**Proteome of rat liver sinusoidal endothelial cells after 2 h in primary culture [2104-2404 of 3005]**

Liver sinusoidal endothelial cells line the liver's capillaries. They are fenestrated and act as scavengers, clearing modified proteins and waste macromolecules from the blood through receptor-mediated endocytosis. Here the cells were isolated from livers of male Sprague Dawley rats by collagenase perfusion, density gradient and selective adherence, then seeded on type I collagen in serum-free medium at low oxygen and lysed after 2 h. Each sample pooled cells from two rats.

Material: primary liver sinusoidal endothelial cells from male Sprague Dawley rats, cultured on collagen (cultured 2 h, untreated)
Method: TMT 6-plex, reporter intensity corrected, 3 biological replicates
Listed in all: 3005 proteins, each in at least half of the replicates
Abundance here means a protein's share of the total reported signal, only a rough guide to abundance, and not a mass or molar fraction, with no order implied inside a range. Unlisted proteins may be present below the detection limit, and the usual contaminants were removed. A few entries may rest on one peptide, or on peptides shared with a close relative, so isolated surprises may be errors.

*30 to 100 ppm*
ATP-binding cassette, subfamily G (WHITE), member 3-like 1 (Abcg3l1); Alanine--glyoxylate aminotransferase 2, mitochondrial (Agxt2); Ankyrin-3 (Ank3); Acetylserotonin O-methyltransferase-like (Asmtl); Arginyl-tRNA--protein transferase 1 (Ate1); Ubiquitin-like modifier-activating enzyme ATG7 (Atg7); Ataxin-10 (Atxn10); BRISC and BRCA1-A complex member 2 (Babam2); Large proline-rich protein BAG6 (Bag6); Basigin (Bsg).
Cask-interacting protein 2 (Caskin2); Coiled-coil domain containing 58 (Predicted), isoform CRA_c (Ccdc58); CDP-diacylglycerol--inositol 3-phosphatidyltransferase (Cdipt); Charged multivesicular body protein 3 (Chmp3); Cysteine and histidine-rich domain-containing protein 1 (Chordc1); CKLF-like MARVEL transmembrane domain containing 3 (Predicted) (Cmtm3); 2',3'-cyclic-nucleotide 3'-phosphodiesterase (Cnp); Collectin sub-family member 11 (Colec11); COMM domain containing 9, isoform CRA_a (Commd9); Casein kinase I isoform alpha (Csnk1a1).
Cystathionine gamma-lyase (Cth); 25-hydroxycholesterol 7-alpha-hydroxylase (Cyp7b1); Dishevelled associated activator of morphogenesis 1 (Predicted) (Daam1); Protein diaphanous homolog 1 (Diaph1); AIP1, isoform CRA_a (Dpy30); Developmentally-regulated GTP-binding protein 2 (Drg2); Eukaryotic translation initiation factor 2 subunit 3, X-linked (Eif2s3); Elongation of very long chain fatty acids protein (Elovl1); Erbb2-interacting protein (Erbin); Endoplasmic reticulum-golgi intermediate compartment 1 (Ergic1).
Exocyst complex component 6 (Exoc6); Phenylalanine--tRNA ligase alpha subunit (Farsa); Farnesyl pyrophosphate synthase (Fdps); Peptidyl-prolyl cis-trans isomerase FKBP8 (Fkbp8); FLII, actin-remodeling protein (Flii); Cyclin-G-associated kinase (Gak); Polypeptide N-acetylgalactosaminyltransferase (Galnt2); Macrophage activation 2 like (Gbp6); GTPase IMAP family member 8 (Gimap8); Glycosylated lysosomal membrane protein (Glmp).
Huntingtin-interacting protein K (Hypk); Insulin-degrading enzyme (Ide); Jupiter microtubule associated homolog 1 (Jpt1); Kinesin family member 20B (Kif20b); GTPase KRas (Kras); TATA-binding protein-associated factor 2N-like (LOC103694865); Volume-regulated anion channel subunit LRRC8C (Lrrc8c/Lrrc8e); Leucine-rich repeat flightless-interacting protein 2 (Lrrfip2); LSM14A mRNA-processing body assembly factor (Lsm14a); Alpha-mannosidase 2C1 (Man2c1).
Mitogen-activated protein kinase kinase 4 (Map2k4); Mitochondrial amidoxime reducing component 1 (Marc1); Membrane bound O-acyltransferase domain containing 7 (Mboat7l1); Mitochondrial ribosomal protein L12 (Mrpl12); Metallothionein-1 (Mt1); NOP56 ribonucleoprotein (Nop56); Phospholipid scramblase (Plscr2); Pyridoxine-5'-phosphate oxidase (Pnpo); PRA1 family protein (Praf2); Ras-related protein Rab-31 (Rab31).
RNA-binding protein 3 (Rbm3); E3 ubiquitin-protein ligase RNF114 (Rnf114); SAM and HD domain-containing deoxynucleoside triphosphate triphosphohydrolase 1 (Samhd1); Splicing factor 3B subunit 4 (Sf3b4); Tyrosine-protein phosphatase non-receptor type substrate 1 (Sirpa); Ski2-like RNA helicase 2 (Skiv2l2); Solute carrier family 43 member 2 (Slc43a2); SWI/SNF-related matrix-associated actin-dependent regulator of chromatin subfamily A member 4 (Smarca4); SRP receptor alpha subunit (Srpra); Serine/arginine-rich splicing factor 5 (Srsf5).
Single-stranded DNA-binding protein, mitochondrial (Ssbp1); E3 ubiquitin-protein ligase CHIP (Stub1); Syntaxin-6 (Stx6); Tenascin C (Tnc); Tensin 2 (Tns2); Tetraspanin (Tspan4); Ubiquilin 2 (Ubqln2); Nucleolar transcription factor 1 (Ubtf); UDP-glucuronosyltransferase (Ugt2b35); Vesicle-associated membrane protein 2 (Vamp2).
Vasoactive intestinal polypeptide receptor 1 (Vipr1); WW domain-binding protein 11 (Wbp11); 5'-3' exoribonuclease 2 (Xrn2); Zinc finger CCCH-type antiviral protein 1 (Zc3hav1).

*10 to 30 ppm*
RRM domain-containing protein (AABR07048397.1); ATP-binding cassette subfamily A member 1 (Abca1); A disintegrin and metalloproteinase with thrombospondin motifs 4 (Adamts4); Adhesion G protein-coupled receptor L4 (Adgrl4); Adenylosuccinate lyase (Adsl); Actin filament-associated protein 1-like 1 (Afap1l1); Uncharacterized protein C11orf96 homolog (Ag2); Acylglycerol kinase (Agk); 1-acyl-sn-glycerol-3-phosphate acyltransferase delta (Agpat4); CD166 antigen (Alcam); Ankyrin repeat domain 13a (Ankrd13a); Anthrax toxin receptor 2 (Antxr2); Serum amyloid P-component (Apcs); MICOS complex subunit (Apoo); ArfGAP with RhoGAP domain, ankyrin repeat and PH domain 3 (Arap3); ADP-ribosylation factor GTPase-activating protein 1 (Arfgap1); ADP-ribosylation factor GTPase-activating protein 3 (Arfgap3).
Rho GTPase activating protein 18 (Predicted), isoform CRA_a (Arhgap18); Rho GTPase-activating protein 25 (Arhgap25); Armadillo repeat-containing protein 10 (Armc10); Arylsulfatase E (Arse); ATPase family AAA domain-containing protein 3A (Atad3a); Autophagy-related 16-like 1 (Atg16l1); ATPase H+-transporting V1 subunit D (Atp6v1d); Methylglutaconyl-CoA hydratase, mitochondrial (Auh); BAK protein (Bak1); Bromodomain-containing 4 (Brd4); Calcium/calmodulin-dependent protein kinase type 1 (Camk1); Calcium-regulated heat stable protein 1 (Carhsp1); Caspase-6 (Casp6); Cell division cycle and apoptosis regulator 1 (Ccar1); Serine/threonine-protein kinase MRCK alpha (Cdc42bpa); Cdc42 effector protein 2 (Cdc42ep2); Pyrethroid hydrolase Ces2a (Ces2a).
CGG triplet repeat binding protein 1 (Predicted) (Cggbp1); Chitinase domain-containing protein 1 (Chid1); Chromatin target of PRMT1-like 1 (Chtopl1); Anamorsin (Ciapin1); Beta-Ala-His dipeptidase (Cndp1); CCR4-NOT transcription complex, subunit 1 (Cnot1); Collagen type XXIV alpha 1 chain (Col24a1); Collagen type IV alpha 3-binding protein (Col4a3bp); COMM domain-containing protein 5 (Commd5); Catechol-O-methyltransferase domain containing 1 (Predicted), isoform CRA_a (Comtd1); Carnitine O-palmitoyltransferase 2, mitochondrial (Cpt2); Cyclic AMP-responsive element-binding protein 1 (Creb1); Cysteine sulfinic acid decarboxylase (Csad); Cleavage stimulation factor subunit 2 (Cstf2); Cul1 protein (Cul1); Cullin 4B (Cul4b); Spliceosome-associated protein CWC15 homolog (Cwc15).
Cytochrome b-245 chaperone 1 (Cybc1); Sterol 26-hydroxylase, mitochondrial (Cyp27a1); Cytochrome P450 2C23 (Cyp2c23); Cytochrome P450 2D3 (Cyp2d3); Cytochrome P450 2D4 (Cyp2d4); Cytochrome P450 3A2 (Cyp3a2/Cyp3a1); Dynactin subunit 4 (Dctn4); Deoxyribose-phosphate aldolase (Dera); 7-dehydrocholesterol reductase (Dhcr7); Dehydrogenase/reductase 7 (Dhrs7); DnaJ (Hsp40) homolog, subfamily B, member 1 (Predicted), isoform CRA_b (Dnajb1); Dolichyl-phosphate (UDP-N-acetylglucosamine) N-acetylglucosaminephosphotransferase 1 (GlcNAc-1-P transferase) (Dpagt1); Dolichyl-phosphate mannosyltransferase subunit 3 (Dpm3); Enoyl-CoA hydratase domain-containing protein 3, mitochondrial (Echdc3); ER membrane protein complex subunit 1 (Emc1); Emerin (Emd); Ectonucleotide pyrophosphatase/phosphodiesterase family member 3 (Enpp3).
Alpha-endosulfine (Ensa); Epsin-2 (Epn2); Epsin-3 (Epn3); Endoplasmic reticulum oxidoreductase 1 beta (Ero1b); Ezrin (Ezr); Oxaloacetate tautomerase Fahd2a, mitochondrial (Fahd2a); Protein FAM210A (Fam210a); F-box only protein 6 (Fbxo6); Four and a half LIM domains protein 1 (Fhl1); Peptidylprolyl isomerase (Fkbp11); Far upstream element-binding protein 3 (Fubp3); FMR1 autosomal homolog 2 (Fxr2); Tyrosine-protein kinase Fyn (Fyn); GLI pathogenesis-related 2 (Glipr2); Glucosamine-6-phosphate isomerase (Gnpda2); Golgi phosphoprotein 3 (Golph3); GON7, KEOPS complex subunit homolog (Gon7).
Glutathione synthetase (Gss); 17-beta-hydroxysteroid dehydrogenase 13 (Hsd17b13); Interferon-induced transmembrane protein 3 (ifitm3); IlvB (Bacterial acetolactate synthase)-like (Predicted), isoform CRA_c (Ilvbl); Inositol polyphosphate-5-phosphatase K (Inpp5k); Immunity-related GTPase family M protein (Irgm); Isochorismatase domain containing 2b (Isoc2b); Inositol 1,4,5-trisphosphate-gated calcium channel ITPR2 (Itpr2); Kynurenine--oxoglutarate transaminase 3 (Kyat3); Laminin subunit beta 1 (Lamb1); Decapping mRNA 2 (LOC100909830); Family with sequence similarity 50, member A (LOC100910130); High-mobility group nucleosome binding domain 1 (LOC100911295); Gene-rich cluster, C10 gene (LOC100911713); DNA-directed RNA polymerases I, II, and III subunit RPABC3-like (LOC100912534); Fatty acid-binding protein, epidermal pseudogene (LOC103691307); Leucine-rich repeats and calponin homology domain-containing 1 (Lrch1).
Volume-regulated anion channel subunit LRRC8A (Lrrc8a); LSM4 homolog, U6 small nuclear RNA and mRNA degradation-associated (Lsm4); Magnesium transporter protein 1 (Magt1); Mannosidase beta-like (Manbal); Mitogen-activated protein kinase 9 (Mapk9/Mapk10); Mitochondrial antiviral-signaling protein (Mavs); Magnesium-dependent phosphatase 1 (Mdp1); Lactadherin (Mfge8); Major facilitator superfamily domain-containing 5 (Mfsd5); Alpha-1,3-mannosyl-glycoprotein 2-beta-N-acetylglucosaminyltransferase (Mgat1); Mitochondrial pyruvate carrier 1 (Mpc1); Serine/threonine-protein kinase mTOR (Mtor); Unconventional myosin-Ie (Myo1e); NEDD8-activating enzyme E1 regulatory subunit (Nae1); Napsin (Napsa); Nuclear cap-binding protein subunit 1 (Ncbp1); Neutral cholesterol ester hydrolase 1 (Nceh1).
NADH dehydrogenase [ubiquinone] 1 alpha subcomplex subunit 5 (Ndufa5); NADH:ubiquinone oxidoreductase subunit B4 (Ndufb4); NADH dehydrogenase (Ubiquinone) 1 beta subcomplex, 9 (Ndufb9); NADH dehydrogenase [ubiquinone] iron-sulfur protein 4, mitochondrial (Ndufs4); Nucleoside diphosphate kinase (Nme3); NOP10 ribonucleoprotein (Nop10); Nuclear receptor binding protein (Nrbp1); Bis(5'-nucleosyl)-tetraphosphatase [asymmetrical] (Nudt2); ADP-sugar pyrophosphatase (Nudt5); Nucleoporin p58/p45 (Nup58); Dynamin-like GTPase OPA1, mitochondrial (Opa1); 5-oxoprolinase (Oplah); Succinyl-CoA:3-ketoacid coenzyme A transferase 1, mitochondrial (Oxct1); Platelet-activating factor acetylhydrolase 2, cytoplasmic (Pafah2); 4'-phosphopantetheine phosphatase (Pank4); Poly (ADP-ribose) polymerase family, member 12 (Parp12); PRKC apoptosis WT1 regulator protein (Pawr).
Poly(rC)-binding protein 3 (Pcbp3); PEST proteolytic signal-containing nuclear protein (Pcnp); Phosducin-like protein 3 (Pdcl3); Type 1 phosphatidylinositol 4,5-bisphosphate 4-phosphatase (Pip4p1); cAMP-dependent protein kinase inhibitor (Pkig); Placenta-specific 8 (Plac8); Procollagen-lysine,2-oxoglutarate 5-dioxygenase 2 (Plod2); Phospholipid scramblase 3 (Plscr3); Peptidyl-prolyl cis-trans isomerase G (Ppig); Peptidyl-prolyl cis-trans isomerase (Ppih); Protein phosphatase 1A (Ppm1a); Pre-mRNA-processing factor 6 (Prpf6); Peroxiredoxin-like 2A (Prxl2a); N-acetyltaurine hydrolase (Pter); Prostaglandin G/H synthase 2 (Ptgs2); Protein tyrosine phosphatase, receptor type, M (Ptprm); Peroxidasin (Pxdn).
Ras-related protein Rab-9A (Rab9a); Rab GTPase-binding effector protein 1 (Rabep1); Rac family small GTPase 2 (Rac2); RAN-binding protein 3 (Ranbp3); Ras association (RalGDS/AF-6) and pleckstrin homology domains 1 (Raph1); Protein RER1 (Rer1); Similar to RIKEN cDNA 2610002M06 (RGD1566265); RAB2, member RAS oncogene family-like (Rgl2); Rano class II histocompatibility antigen, B-1 beta chain (RT1-Bb); RT1 class I, locus1 (RT1-CE1); Rano class II histocompatibility antigen, D-1 beta chain (RT1-Db1); Receptor (chemosensory) transporter protein 4 (Rtp4); RWD domain-containing protein 1 (Rwdd1); SEC24 homolog D, COPII coat complex component (Sec24d); Small glutamine-rich tetratricopeptide repeat-containing protein alpha (Sgta); SH3 domain-binding protein 1 (Sh3bp1); Solute carrier family 35 member F6 (Slc35f6).
Schlafen family member 5 (Slfn5); Mothers against decapentaplegic homolog 9 (Smad9/Smad2/Smad3); SWI/SNF-related matrix-associated actin-dependent regulator of chromatin subfamily D member 2 (Smarcd2); Small nuclear ribonucleoprotein D1 (Snrpd1); Syntrophin, basic 1 (Predicted) (Sntb1); Son DNA-binding protein (Son); Uncharacterized protein (Sp100); SLIT-ROBO Rho GTPase-activating protein 2 (Srgap2); RCG26543, isoform CRA_b (Srp14); Serine/threonine-protein kinase 10 (Stk10); Stathmin-2 (Stmn2); Striatin-interacting protein 1 (Strip1); DNA repair protein SWI5 homolog (Swi5); Transgelin-3 (Tagln3); RCG21429, isoform CRA_b (Tbl2); Tia1 cytotoxic granule-associated RNA-binding protein-like 1 (Tial1); Triokinase/FMN cyclase (Tkfc).
Transmembrane 9 superfamily member 4 (Tm9sf4); Transmembrane p24 trafficking protein 8 (Tmed8); Thioredoxin-related transmembrane protein 2 (Tmx2); Transportin 3 (Tnpo3); Tensin 3 (Tns3); Mitochondrial import receptor subunit TOM40 homolog (Tomm40); RCG32142, isoform CRA_b (Tp53rk); Tubulin polymerization-promoting protein (Tppp); EKC/KEOPS complex subunit Tprkb (Tprkb); Trafficking protein particle complex 9 (Trappc9); Similar to RIKEN cDNA 0610038D11 (Predicted), isoform CRA_b (Trmt112); Translin-associated protein X (Tsnax); Tetraspanin-31 (Tspan31/Tspan13); Tetratricopeptide repeat domain 38 (Ttc38); Tubulin tyrosine ligase-like 12 (Ttll12); Tubulin alpha chain (Tubal3); Huntingtin interacting protein 2 (Predicted), isoform CRA_a (Ube2k).
Ubiquitin-like protein 4A (Ubl4a); E3 ubiquitin-protein ligase UBR4 (Ubr4); UDP-glucuronosyltransferase 1A6 (Ugt1a6); UHRF1-binding protein 1 (Uhrf1bp1); Uridine monophosphate synthetase (Umps); Vesicle-associated membrane protein 5 (Vamp5); Vesicle-associated membrane protein 7 (Vamp7); Vacuolar protein sorting-associated protein 45 (Vps45); Vesicle transport through interaction with t-SNAREs homolog 1B (Vti1b); Exportin 7 (Xpo7); Xylulose kinase (Xylb); mRNA decay activator protein ZFP36L1 (Zfp36l1); RCG47159, isoform CRA_a (Zfpl1).